Title: Plasma lipids in rats fed whole-grain high-amylose versus whole-grain waxy flour, positive-ion LC-MS

Rats were fed diets made with whole-grain flour from either high-amylose maize, which is rich in resistant starch, or waxy maize, which is almost pure amylopectin. Resistant starch reaches the colon undigested and is fermented by gut bacteria into short-chain fatty acids. Plasma lipids were profiled by reversed-phase LC-MS in positive ion mode.

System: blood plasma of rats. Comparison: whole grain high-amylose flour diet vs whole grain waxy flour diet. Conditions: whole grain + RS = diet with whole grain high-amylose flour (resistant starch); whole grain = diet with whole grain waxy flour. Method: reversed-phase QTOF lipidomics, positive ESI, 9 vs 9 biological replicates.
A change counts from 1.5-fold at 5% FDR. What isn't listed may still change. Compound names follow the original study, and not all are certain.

Of 143 compounds compared, 1 was higher and none lower in “whole grain + RS” than in “whole grain”.

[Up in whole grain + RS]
TG 49:0 | 1.5×, 6/7 agree

One lipid passes the test: a saturated triacylglycerol with an odd total carbon number (TG 49:0) that is higher on the high-amylose flour. Odd-chain acyl groups can derive from propionate made by colonic fermentation.